Cricetulus griseus Semaphorin-3C (I79_011946) [G3HMI3]

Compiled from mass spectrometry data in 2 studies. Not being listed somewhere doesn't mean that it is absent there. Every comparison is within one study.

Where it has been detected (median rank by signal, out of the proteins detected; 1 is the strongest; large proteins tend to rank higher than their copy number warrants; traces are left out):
  CHO-K1GS cells [rank 2500 of 4700 (1 study)]

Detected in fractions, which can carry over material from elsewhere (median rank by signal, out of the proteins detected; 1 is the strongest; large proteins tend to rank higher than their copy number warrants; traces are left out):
  CHO cells, culture medium [rank 380 of 1400 (1 study)]

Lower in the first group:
  stationary phase (168 h) vs exponential growth phase (96 h), in non-antibody-producing CHO-K1GS cells grown in shake-flask culture: quantified only in Exponential (n=4)